**TGGT1_269950 (Thioredoxin domain-containing protein), Toxoplasma gondii**

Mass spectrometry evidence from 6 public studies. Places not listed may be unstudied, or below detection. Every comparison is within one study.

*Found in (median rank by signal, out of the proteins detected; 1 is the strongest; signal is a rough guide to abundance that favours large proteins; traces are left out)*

  tachyzoites; rank 550 of 4400 (3 studies, 170 to 830)
  cultured cells; rank 570 of 2600 (1 study)

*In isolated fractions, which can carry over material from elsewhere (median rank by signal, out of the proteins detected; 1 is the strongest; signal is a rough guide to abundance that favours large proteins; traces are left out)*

  tachyzoites, secreted proteins; rank 44 of 610 (1 study)
  tachyzoites, vesicle-depleted supernatant; rank 47 of 510 (1 study)

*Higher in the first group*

  Toxoplasma gondii infection vs uninfected — cultured human cells — quantified only in infected (n=6)